BAG5_tv3 BCL2-associated athanogene 5 in Sus scrofa

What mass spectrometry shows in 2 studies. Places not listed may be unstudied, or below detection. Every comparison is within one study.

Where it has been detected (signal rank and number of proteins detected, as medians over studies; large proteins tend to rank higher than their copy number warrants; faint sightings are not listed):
- duodenum — #2000 of 3500 (1 study)
- right ventricle — #3100 of 5000 (1 study)
- right atrium — #3200 of 5200 (1 study)
- left ventricle — #3200 of 5000 (1 study)
- left atrium — #3400 of 5200 (1 study)